Placenta-specific protein 9 (PLAC9) in Bos taurus

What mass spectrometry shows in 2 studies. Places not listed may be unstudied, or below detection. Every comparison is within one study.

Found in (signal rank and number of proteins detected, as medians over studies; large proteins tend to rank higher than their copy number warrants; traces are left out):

  testis	#740 of 4400 (1 study)

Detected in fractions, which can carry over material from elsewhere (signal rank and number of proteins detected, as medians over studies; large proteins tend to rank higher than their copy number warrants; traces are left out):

  ovarian cortex, decellularized extracellular matrix	#41 of 1900 (1 study)
  oviduct, decellularized extracellular matrix	#110 of 2500 (1 study)
  ovarian medulla, decellularized extracellular matrix	#120 of 2200 (1 study)
  endometrium, decellularized extracellular matrix	#200 of 1900 (1 study)

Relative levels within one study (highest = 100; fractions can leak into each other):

  ovarian cortex decellularized extracellular matrix 100, oviduct decellularized extracellular matrix 29, ovarian medulla decellularized extracellular matrix 24, endometrium decellularized extracellular matrix 9

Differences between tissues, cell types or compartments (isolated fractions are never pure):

  Bos taurus decellularized extracellular matrix | endometrium vs oviduct | 3.1x lower (n=10)
  Bos taurus decellularized extracellular matrix | ovarian cortex vs ovarian medulla | 3.2x higher (n=10)